# 3-Methyl-2-oxindole

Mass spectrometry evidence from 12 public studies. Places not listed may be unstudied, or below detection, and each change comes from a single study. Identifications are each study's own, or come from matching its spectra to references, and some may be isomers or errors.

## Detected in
- blood serum (Homo sapiens)	3 studies
- urine (Homo sapiens)	2 studies
- blood serum (Canis lupus familiaris)	1 study
- HOG cells (Homo sapiens)	1 study
- blood (Homo sapiens)	1 study
- blood plasma (Homo sapiens)	1 study
- feces (Homo sapiens)	1 study
- liver (Mus musculus)	1 study
- stromatolite mat (microbial community)	1 study

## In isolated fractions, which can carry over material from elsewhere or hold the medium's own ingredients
- cultured cells, ethyl acetate extract of culture broth (Escherichia coli)	1 study